Title: Gallus gallus Cullin 1 (CUL1) [A0A1D5P2L3]

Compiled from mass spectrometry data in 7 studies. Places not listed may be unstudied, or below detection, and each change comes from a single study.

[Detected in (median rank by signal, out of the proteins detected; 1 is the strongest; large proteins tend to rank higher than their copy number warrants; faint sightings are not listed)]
• DT40 cells — rank 980 of 5100 (2 studies, 750 to 1200)
• brain — rank 1600 of 6300 (1 study)
• chondrogenic micromass culture — rank 1600 of 5900 (1 study)
• midbrain — rank 2100 of 5800 (1 study)
• liver — rank 2200 of 5300 (1 study)
• bursa of Fabricius (Gallus gallus with Reticuloendotheliosis virus) — rank 3000 of 5600 (1 study)

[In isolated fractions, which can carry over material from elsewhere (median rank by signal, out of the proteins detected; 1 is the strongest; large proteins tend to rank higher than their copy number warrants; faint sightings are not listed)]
• DT40 cells, chromatin — rank 770 of 4200 (1 study)